NAD(P)H-quinone oxidoreductase subunit S, chloroplastic (ndhS), Arabidopsis thaliana

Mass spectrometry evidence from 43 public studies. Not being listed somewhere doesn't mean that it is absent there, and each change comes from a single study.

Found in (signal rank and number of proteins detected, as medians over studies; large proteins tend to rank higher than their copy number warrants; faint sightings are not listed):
leaf epidermis  rank 860 of 3700 (1 study)
leaf  rank 730 of 2600 (12 studies, middle half 640 to 1100)
leaf epidermis (Arabidopsis thaliana with Fusarium graminearum)  rank 960 of 3600 (1 study)
whole plant  rank 1200 of 4600 (3 studies, 880 to 2600)
rosette  rank 1200 of 3800 (3 studies, 720 to 1800)
seedling  rank 1700 of 4500 (12 studies, middle half 1200 to 2000)
shoot  rank 1800 of 4100 (4 studies, 970 to 2300)

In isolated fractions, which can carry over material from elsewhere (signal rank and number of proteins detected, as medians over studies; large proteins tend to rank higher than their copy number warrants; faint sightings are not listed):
shoot, thylakoids  rank 120 of 2600 (1 study)
leaf, chloroplasts  rank 84 of 1400 (1 study)
chloroplasts  rank 180 of 3700 (1 study)
thylakoid, stroma lamellae  rank 63 of 410 (1 study)
leaf, thylakoid BN-PAGE band 3  rank 92 of 380 (1 study)
leaf, thylakoid membranes  rank 160 of 1100 (3 studies, 150 to 550)

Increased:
48 h white light vs 0 h (etiolated) — whole seedlings of Arabidopsis thaliana Col-0 grown 3 days in the dark — 1.7x (n=3)
72 h white light vs 0 h (etiolated) — whole seedlings of Arabidopsis thaliana Col-0 grown 3 days in the dark — 3x (n=3)
96 h white light vs 0 h (etiolated) — whole seedlings of Arabidopsis thaliana Col-0 grown 3 days in the dark — 3.4x (n=3)

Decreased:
ciaf1-1 mutant vs wild type Col-0 — leaves of mature rosette of Arabidopsis thaliana — 1.6x (n=2)
simultaneous copper and iron deficiency vs control — rosette leaves of hydroponically grown Arabidopsis thaliana Col-0 plants — 2.3x (n=4)
gun1-101 clpc1 double mutant (20 days) vs wild type (11 days) — seedlings of Arabidopsis thaliana Col-0 — 4x (n=3)
bpg2-2 mutant vs wild type — 3-day-old Arabidopsis thaliana seedlings — 2.8x (n=3)
bpg2 mutant with heterozygous uS10c deletion vs wild type — 3-day-old Arabidopsis thaliana seedlings — 6.9x (n=3)
150 mM NaCl for 2 days vs untreated, in Col-0 — seedlings of Arabidopsis thaliana Col-0 — 2.9x (n=3)
150 mM NaCl for 2 days vs untreated, in bes1-D — seedlings of Arabidopsis thaliana bes1-D mutant — 4.5x (n=3)
var1-1 mutant vs wild type, under cold stress at 12 °C — whole Arabidopsis thaliana plants — quantified only in WT cold (n=3)
proUBQ10::sfGFP-MfnG (OMY-producing) vs wild type — shoots of 14-day-old Arabidopsis thaliana seedlings grown on MS Gelzan plates — 2.7x (n=3)